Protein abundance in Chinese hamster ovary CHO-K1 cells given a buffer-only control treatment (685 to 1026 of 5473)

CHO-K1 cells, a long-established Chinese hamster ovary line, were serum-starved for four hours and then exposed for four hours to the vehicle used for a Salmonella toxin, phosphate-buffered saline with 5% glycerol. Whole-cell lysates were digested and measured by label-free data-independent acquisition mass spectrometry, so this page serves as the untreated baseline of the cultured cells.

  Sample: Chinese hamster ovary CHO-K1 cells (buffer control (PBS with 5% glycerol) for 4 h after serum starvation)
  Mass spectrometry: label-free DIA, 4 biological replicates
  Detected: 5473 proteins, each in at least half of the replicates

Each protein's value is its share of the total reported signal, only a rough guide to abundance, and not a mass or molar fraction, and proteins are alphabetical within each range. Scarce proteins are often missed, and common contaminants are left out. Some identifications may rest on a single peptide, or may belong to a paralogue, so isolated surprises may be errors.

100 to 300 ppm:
  ADK (Adenosine kinase)
  AGO2 (Protein argonaute-2)
  AIMP2 (Aminoacyl tRNA synthase complex-interacting multifunctional protein 2)
  Aip (AH receptor-interacting protein)
  Ak3 (GTP:AMP phosphotransferase AK3, mitochondrial)
  Alcam (CD166 antigen)
  Aldh16a1 (Aldehyde dehydrogenase family 16 member A1)
  Anxa11 (Annexin)
  Ap1g1 (AP-1 complex subunit gamma)
  Apmap (Adipocyte plasma membrane-associated protein)
  Arcn1 (Coatomer subunit delta)
  Arl3 (ADP-ribosylation factor-like 3)
  Arpc1b (Actin-related protein 2/3 complex subunit)
  Ascc3 (Activating signal cointegrator 1 complex subunit 3)
  Atp5if1 (ATPase inhibitor, mitochondrial)
  Atp5pd (ATP synthase subunit d, mitochondrial)
  Atp6v1a (V-type proton ATPase catalytic subunit A)
  Banf1 (Barrier-to-autointegration factor)
  Bid (BH3-interacting domain death agonist)
  Bnip1 (BCL2/adenovirus E1B interacting protein 1)
  Bop1 (Ribosome biogenesis protein BOP1)
  Btf3l4 (Transcription factor BTF3)
  Cd2bp2 (CD2 antigen cytoplasmic tail-binding protein 2)
  Coasy (Coenzyme A synthase)
  Comt (Catechol O-methyltransferase)
  Copg1 (Coatomer subunit gamma)
  Cops4 (COP9 signalosome complex subunit 4)
  Coro1c (Coronin)
  Csnk2b (Casein kinase II subunit beta)
  Csrp1 (Cysteine and glycine-rich protein 1)
  Cstb (Cystatin-B)
  Ctnnd1 (Catenin delta-1)
  Dcakd (Dephospho-CoA kinase domain containing)
  Dcps (m7GpppX diphosphatase)
  Ddx19b (RNA helicase)
  Dhx30 (ATP-dependent RNA helicase DHX30)
  Dkc1 (H/ACA ribonucleoprotein complex subunit DKC1)
  Dpysl2 (Dihydropyrimidinase-related protein 2)
  Ebna1bp2 (EBNA1 binding protein 2)
  Ecpas (Ecm29 proteasome adaptor and scaffold)
  Eif2a (Eukaryotic translation initiation factor 2A)
  Elp3 (Elongator complex protein 3)
  Epb41l2 (Band 4.1-like protein 2)
  Farsa (Phenylalanine--tRNA ligase alpha subunit)
  Farsb (Phenylalanine--tRNA ligase beta subunit)
  Fau (FAU ubiquitin like and ribosomal protein S30 fusion)
  Gaa (Lysosomal alpha-glucosidase)
  Get3 (ATPase Asna1)
  Gpd2 (Glycerol-3-phosphate dehydrogenase)
  Gpx8 (Glutathione peroxidase)
  Gstm3 (Glutathione S-transferase)
  Gtf2f1 (Transcription initiation factor IIF subunit alpha)
  Gtpbp4 (Nucleolar GTP-binding protein 1)
  H671_1g2647 (6-phosphogluconolactonase)
  H671_5g15186 (Acidic leucine-rich nuclear phosphoprotein 32 family member)
  Hadha (enoyl-CoA hydratase)
  Hmgn5 (High-mobility group nucleosome binding domain 5)
  Hp1bp3 (Heterochromatin protein 1-binding protein 3)
  Hspb8 (Heat shock protein beta-8)
  I79_000054 (Calpain-2 catalytic subunit)
  I79_000114 (Ras GTPase-activating protein-binding protein 1)
  I79_000115 (Ras GTPase-activating protein-binding protein 1)
  I79_000267 (Ubiquitin carboxyl-terminal hydrolase)
  I79_000753 (Sodium/potassium-transporting ATPase subunit beta)
  I79_001002 (39S ribosomal protein L37, mitochondrial)
  I79_001063 (Zinc finger protein 207)
  I79_001227 (Translational activator GCN1)
  I79_001267 (Calcium-binding mitochondrial carrier protein Aralar1)
  I79_001282 (Obg-like ATPase 1)
  I79_001396 (DNA helicase)
  I79_001876 (Ribosome-binding protein 1)
  I79_001963 (Arginine--tRNA ligase, cytoplasmic)
  I79_001970 (Epithelial cell transforming sequence 2 oncogene-like)
  I79_002244 (Nucleoprotein TPR)
  I79_002304 (Polypeptide N-acetylgalactosaminyltransferase)
  I79_002368 (BAR/IMD domain-containing adapter protein 2)
  I79_002546 (Trifunctional enzyme subunit beta, mitochondrial)
  I79_002615 (Deoxynucleoside triphosphate triphosphohydrolase SAMHD1)
  I79_002686 (Cleavage and polyadenylation specificity factor subunit 6)
  I79_002719 (Period circadian protein-like 1)
  I79_002741 (Fragile X mental retardation syndrome-related protein 2)
  I79_002897 (Cytosolic carboxypeptidase 2)
  I79_002996 (Nucleolar protein 58)
  I79_002999 (Nucleolar protein 58)
  I79_003155 (Coatomer subunit gamma)
  I79_003195 (Phosphoglucomutase-1)
  I79_003540 (N-alpha-acetyltransferase 50)
  I79_003561 (Eukaryotic translation initiation factor 3 subunit H)
  I79_003696 (Bcl-2-associated transcription factor 1)
  I79_003749 (Eukaryotic translation initiation factor 3 subunit J)
  I79_003809 (EH domain-containing protein 4)
  I79_003856 (Translin)
  I79_003875 (60S ribosomal protein L27)
  I79_003892 (PDZ and LIM domain protein 7)
  I79_003928 (Sidoreflexin)
  I79_004104 (UDP-glucose:glycoprotein glucosyltransferase 1)
  I79_004279 (Actin-related protein 2/3 complex subunit 3)
  I79_004556 (Acidic leucine-rich nuclear phosphoprotein 32 family member)
  I79_004625 (Tubulin-specific chaperone A)
  I79_004655 (ADP-ribosylation factor-like protein 8B)
  I79_004727 (Cysteine-rich protein 2)
  I79_004823 (ADP-ribosylation factor-like protein 8A)
  I79_004826 (Aminopeptidase B)
  I79_004874 (Kinesin-like protein)
  I79_005087 (Regulator of nonsense transcripts 1)
  I79_005097 (Inositol-3-phosphate synthase 1)
  I79_005240 (Uncharacterized protein)
  I79_005323 (dTMP kinase)
  I79_005430 (Alpha-mannosidase)
  I79_005614 (HEAT repeat-containing protein 3)
  I79_005744 (Cleavage stimulation factor 64 kDa subunit)
  I79_005894 (DNA (cytosine-5)-methyltransferase)
  I79_006054 (hexokinase)
  I79_006080 (Vacuolar proton pump subunit B)
  I79_006265 (Endonuclease domain-containing 1 protein)
  I79_006289 (Acidic leucine-rich nuclear phosphoprotein 32 family member)
  I79_006290 (Sialic acid synthase)
  I79_006358 (Adenylosuccinate synthetase)
  I79_006528 (Translationally-controlled tumor protein)
  I79_006726 (Protein quaking)
  I79_006764 (Acidic leucine-rich nuclear phosphoprotein 32 family member)
  I79_006766 (Importin subunit alpha)
  I79_006979 (Myoferlin)
  I79_007264 (Heat shock protein beta-1)
  I79_007653 (Putative ATP-dependent RNA helicase DDX47)
  I79_007683 (ATP-binding cassette sub-family F member 2)
  I79_007736 (Heterogeneous nuclear ribonucleoprotein F)
  I79_008060 (Interleukin enhancer-binding factor 2)
  I79_008229 (Cdc42-interacting protein 4)
  I79_008493 (Splicing factor, arginine/serine-rich 6)
  I79_009022 (Protein HIRA)
  I79_009102 (Tetratricopeptide repeat protein 27)
  I79_009211 (Calponin)
  I79_009378 (Pyruvate dehydrogenase E1 component subunit beta, mitochondrial)
  I79_009439 (Uncharacterized protein)
  I79_009486 (Sorting nexin)
  I79_009500 (Mitogen-activated protein kinase 1)
  I79_009588 (Hepatoma-derived growth factor)
  I79_010043 (leucine--tRNA ligase)
  I79_010044 (Leucyl-tRNA synthetase, cytoplasmic)
  I79_010118 (Eukaryotic translation initiation factor 5B)
  I79_010217 (Protein FAM98B)
  I79_010324 (Malectin)
  I79_010564 (Microtubule-associated protein 1B)
  I79_010569 (Transportin-1)
  I79_010746 (26S proteasome non-ATPase regulatory subunit 8)
  I79_010751 (Eukaryotic translation initiation factor 3 subunit K)
  I79_010784 (Mitochondrial import inner membrane translocase subunit TIM50)
  I79_010806 (Cold shock domain-containing protein E1)
  I79_010919 (Spectrin beta chain, brain 1)
  I79_010920 (Spectrin beta chain, brain 1)
  I79_011057 (Large ribosomal subunit protein eL30)
  I79_011259 (Insulin-like growth factor 2 mRNA-binding protein 2)
  I79_011272 (Cytochrome b-c1 complex subunit 1, mitochondrial)
  I79_011288 (SWI/SNF complex subunit SMARCC1)
  I79_011353 (Enhancer of mRNA-decapping protein 4)
  I79_011518 (lactoylglutathione lyase)
  I79_011588 (Nucleolar transcription factor 1)
  I79_011613 (Glycylpeptide N-tetradecanoyltransferase)
  I79_011669 (Mitochondrial import receptor subunit TOM34)
  I79_011702 (DnaJ-like subfamily C member 7)
  I79_011865 (2-oxoglutarate dehydrogenase complex component E1)
  I79_012089 (Small ribosomal subunit protein eS4)
  I79_012097 (Tubulin beta-6 chain)
  I79_012206 (Microtubule-actin cross-linking factor 1, isoform 4)
  I79_012288 (RNA-binding protein 25)
  I79_012586 (Vesicle-trafficking protein SEC22b)
  I79_012882 (Macrophage-capping protein)
  I79_013258 (Cytochrome c oxidase subunit NDUFA4)
  I79_013326 (Protein canopy homolog 3)
  I79_013410 (Apoptotic chromatin condensation inducer in the nucleus)
  I79_013417 (Polyadenylate-binding protein 2)
  I79_013434 (Endoplasmic reticulum resident protein ERp44)
  I79_013464 (182 kDa tankyrase-1-binding protein)
  I79_013695 (DnaJ-like subfamily A member 3, mitochondrial)
  I79_013862 (Lamin-B2)
  I79_014098 (Cytoplasmic FMR1-interacting protein)
  I79_014129 (Lupus brain antigen 1)
  I79_014183 (Adapter molecule crk)
  I79_014624 (Aldehyde oxidase)
  I79_014850 (Poly [ADP-ribose] polymerase)
  I79_014957 (Matrin-3)
  I79_014984 (Squamous cell carcinoma antigen recognized by T-cells 3)
  I79_015032 (Stathmin)
  I79_015153 (Adenylosuccinate lyase)
  I79_015378 (Poly(U)-binding-splicing factor PUF60)
  I79_015549 (60S ribosomal protein L7)
  I79_015863 (Fibroblast growth factor)
  I79_015996 (Serine/threonine-protein phosphatase 2A 55 kDa regulatory subunit B)
  I79_016120 (Splicing factor U2AF subunit)
  I79_016312 (Protein phosphatase 1 regulatory subunit)
  I79_016450 (Valine--tRNA ligase)
  I79_016467 (Large proline-rich protein BAG6)
  I79_016943 (Platelet-activating factor acetylhydrolase IB subunit beta)
  I79_017035 (Alpha-soluble NSF attachment protein)
  I79_017418 (Developmentally-regulated GTP-binding protein 1)
  I79_017545 (Serine/threonine-protein phosphatase 2A 65 kDa regulatory subunit A alpha isoform)
  I79_017600 (U4/U6.U5 tri-snRNP-associated protein 1)
  I79_017602 (UPF0696 protein C11orf68-like)
  I79_017634 (Mitochondrial import receptor subunit TOM22 homolog)
  I79_017662 (Phosphoserine phosphatase)
  I79_017834 (3-hydroxyacyl-CoA dehydrogenase)
  I79_017867 (Prolyl endopeptidase)
  I79_017884 (ATP synthase subunit f, mitochondrial)
  I79_017912 (Nuclear mitotic apparatus protein 1)
  I79_018147 (Proteasome subunit alpha type-6)
  I79_018174 (Serine/threonine-protein phosphatase PP1-alpha catalytic subunit)
  I79_018237 (F-box-like/WD repeat-containing protein TBL1X)
  I79_018283 (Mps one binder kinase activator-like 1B)
  I79_018305 (60S ribosomal protein L18)
  I79_018387 (RNA-binding protein 14)
  I79_018607 (Protein FAM26D)
  I79_018639 (histidine--tRNA ligase)
  I79_018836 (Pleckstrin-likey-like domain family B member 1)
  I79_018995 (Plasminogen activator inhibitor 1 RNA-binding protein)
  I79_019033 (Coatomer subunit zeta)
  I79_019087 (EH domain-containing protein 1)
  I79_019512 (Eukaryotic translation initiation factor 3 subunit C)
  I79_019514 (Ataxin-2-like protein)
  I79_019518 (Calcium-transporting ATPase)
  I79_019552 (Zinc finger protein ZPR1)
  I79_019749 (Multifunctional methyltransferase subunit TRM112-like protein)
  I79_019794 (Suppressor of G2 allele of SKP1-like)
  I79_019945 (GTPase-activating protein and VPS9 domain-containing protein 1)
  I79_020037 (ER membrane protein complex subunit 1)
  I79_020261 (exo-alpha-sialidase)
  I79_020385 (Protein SET)
  I79_020389 (Spectrin alpha chain, brain)
  I79_020563 (RNA transcription, translation and transport factor protein)
  I79_021114 (Pre-mRNA-processing factor 6)
  I79_021281 (von Willebrand factor A domain-containing protein 5A)
  I79_021308 (Rap1 GTPase-GDP dissociation stimulator 1)
  I79_021374 (Calcium-binding mitochondrial carrier protein SCaMC-1)
  I79_021945 (Pre-mRNA-processing factor 19)
  I79_022295 (dynamin GTPase)
  I79_022355 (Carbonyl reductase)
  I79_022430 (Transcription elongation factor B polypeptide 2)
  I79_022536 (Signal recognition particle subunit SRP72)
  I79_022627 (Exportin-1)
  I79_022645 (Programmed cell death protein 6)
  I79_022666 (Antigen KI-67)
  I79_023004 (Arsenite-resistance protein 2)
  I79_023163 (Large ribosomal subunit protein eL34)
  I79_023374 (Adenosylhomocysteinase)
  I79_023568 (ATP synthase subunit b)
  I79_023569 (Methylosome protein WDR77)
  I79_023615 (Procollagen-lysine,2-oxoglutarate 5-dioxygenase 1)
  I79_023633 (60S ribosomal protein L7)
  I79_023697 (Proteasome activator complex subunit 3)
  I79_023763 (Cysteine--tRNA ligase, cytoplasmic)
  I79_023826 (Structural maintenance of chromosomes protein 3)
  I79_024394 (Doublesex-and mab-3-related transcription factor C1)
  I79_024438 (Glutathione-dependent dehydroascorbate reductase)
  I79_024458 (Pyridoxal kinase)
  I79_024610 (Protein transport protein Sec31A)
  I79_024752 (26S proteasome non-ATPase regulatory subunit 3)
  I79_024765 (Actin-related protein 2)
  I79_024822 (Pachytene checkpoint protein 2 homolog)
  I79_024849 (26S proteasome non-ATPase regulatory subunit 5)
  I79_024894 (26S proteasome non-ATPase regulatory subunit 13)
  I79_025672 (Spliceosome RNA helicase BAT1)
  I79_025856 (SWI/SNF-related matrix-associated actin-dependent regulator chromatin subfamily E member 1)
  I79_025881 (Pre-mRNA-processing-splicing factor 8)
  I79_025915 (Protein FAM49B)
  I79_025952 (ATP-dependent RNA helicase DHX8)
  I79_026139 (SWI/SNF-related matrix-associated actin-dependent regulator chromatin subfamily E member 1)
  I79_026147 (ATP-dependent RNA helicase DHX8)
  Idh1 (Isocitrate dehydrogenase)
  Imp3 (IMP3, U3 small nucleolar ribonucleoprotein)
  Lgmn (Legumain)
  LOC100750822 (Cytochrome b-c1 complex subunit 2, mitochondrial)
  LOC100752322 (Alanyl-tRNA editing protein Aarsd1)
  LOC100752547 (Histone H1.0)
  LOC100756430 (Copine-1)
  LOC100757858 (Glutathione S-transferase)
  LOC100758579 (Eukaryotic translation initiation factor 4C)
  LOC100760000 (Acetyl-CoA acetyltransferase, cytosolic)
  LOC100760666 (Ubiquitin-conjugating enzyme E2 D3)
  LOC100765163 (D-dopachrome decarboxylase)
  LOC100767578 (Eukaryotic peptide chain release factor GTP-binding subunit ERF3B)
  LOC100767796 (Hemoglobin subunit beta)
  LOC100767953 (Putative RNA-binding protein Luc7-like 2)
  LOC103161510 (60S ribosomal protein L18a)
  LOC107978682 (Small nuclear ribonucleoprotein G)
  LONP1 (Lon protease homolog, mitochondrial)
  Metap2 (Methionine aminopeptidase 2)
  Mgst1 (Microsomal glutathione S-transferase 1)
  Mgst3 (Microsomal glutathione S-transferase 3)
  Mif (Macrophage migration inhibitory factor)
  Mthfd2 (methenyltetrahydrofolate cyclohydrolase)
  Mydgf (Myeloid derived growth factor)
  Ncapd2 (Condensin complex subunit 1)
  Ncaph (Condensin complex subunit 2)
  Nedd8 (Ubiquitin-like protein NEDD8)
  Opa1 (Dynamin-like GTPase OPA1, mitochondrial)
  Ostf1 (Osteoclast-stimulating factor 1)
  Pafah1b1 (Platelet-activating factor acetylhydrolase IB subunit alpha)
  Pbdc1 (Polysaccharide biosynthesis domain containing 1)
  Pck2 (phosphoenolpyruvate carboxykinase (GTP))
  Pdlim1 (PDZ and LIM domain 1 (elfin))
  Pfdn5 (Prefoldin 5)
  Pmm2 (Phosphomannomutase)
  Ppp2r1b (Protein phosphatase 2, regulatory subunit A, beta)
  Ppp4c (Serine/threonine-protein phosphatase)
  Prdx3 (Thioredoxin-dependent peroxide reductase, mitochondrial)
  Prpf3 (U4/U6 small nuclear ribonucleoprotein Prp3)
  Psmb4 (Proteasome subunit beta)
  Psmb7 (Proteasome subunit beta)
  Psmd4 (26S proteasome non-ATPase regulatory subunit 4)
  Psme2 (Proteasome activator complex subunit 2)
  Ptbp3 (Polypyrimidine tract-binding protein 3 isoform X9)
  Rab1b (RAB1B, member RAS oncogene family)
  Rab2b (RAB2B, member RAS oncogene family)
  Rab34 (RAB34, member RAS oncogene family)
  Raly (HnRNP-associated with lethal yellow)
  Rer1 (Protein RER1)
  Rprd1b (Regulation of nuclear pre-mRNA domain-containing protein)
  Rrm2 (Ribonucleoside-diphosphate reductase subunit M2)
  Rrp9 (Ribosomal RNA processing 9, U3 small nucleolar RNA binding protein)
  Sec11a (Signal peptidase complex catalytic subunit SEC11)
  Sec61b (Protein transport protein Sec61 subunit beta)
  Sf3a1 (Splicing factor 3 subunit 1)
  Sf3a3 (Splicing factor 3A subunit 3)
  Sf3b1 (Splicing factor 3B subunit 1)
  Sfxn3 (Sidoreflexin)
  Sgta (Small glutamine-rich tetratricopeptide repeat (TPR)-containing, alpha)
  Slc9a3r1 (Na(+)/H(+) exchange regulatory cofactor NHE-RF)
  SNRPD2 (Small nuclear ribonucleoprotein Sm D2)
  Sun2 (Protein unc-84-like B)
  Supt6h (Transcription elongation factor spt6)
  Tbl2 (Transducin beta-like protein 2)
  Tmx1 (Thioredoxin-related transmembrane protein 1)
  Tnpo2 (Transportin-2)
  Tsfm (Elongation factor Ts, mitochondrial)
  Tyms (Thymidylate synthase)
  Uchl5 (Ubiquitin carboxyl-terminal hydrolase)
  Umps (Uridine 5'-monophosphate synthase)
  Vps26a (VPS26 retromer complex component A)
  Vta1 (Vacuolar protein sorting-associated protein VTA1 homolog isoform X1)
  Wdr12 (Ribosome biogenesis protein WDR12)
  Xpo5 (Exportin-5)
  Xpot (Exportin-T)